Title: NCU02797, UTP--glucose-1-phosphate uridylyltransferase in Neurospora crassa [Q7SEL5]

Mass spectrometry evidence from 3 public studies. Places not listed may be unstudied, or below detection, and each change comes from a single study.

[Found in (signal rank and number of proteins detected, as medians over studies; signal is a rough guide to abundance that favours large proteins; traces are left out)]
mycelium | rank 34 of 3600 (1 study)
conidia | rank 66 of 3600 (1 study)
cultured cells | rank 63 of 3200 (2 studies, 55 to 71)